## CARKD (ATP-dependent (S)-NAD(P)H-hydrate dehydratase), Sus scrofa

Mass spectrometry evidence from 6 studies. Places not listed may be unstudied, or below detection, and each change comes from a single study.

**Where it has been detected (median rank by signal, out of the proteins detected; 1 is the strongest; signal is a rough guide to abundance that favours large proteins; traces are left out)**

* oocytes — #250 of 1700 (1 study)
* granulosa cells — #490 of 4300 (1 study)
* bladder urothelium — #200 of 490 (1 study)
* pituitary gland — #820 of 6400 (1 study)

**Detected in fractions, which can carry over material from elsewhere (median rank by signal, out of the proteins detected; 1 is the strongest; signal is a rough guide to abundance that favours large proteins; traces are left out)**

* liver, microsomes — #230 of 1600 (1 study)

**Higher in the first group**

* 360 days vs 60 days of age [backfat of Ningxiang barrow pigs]: 1.8-fold (n=3)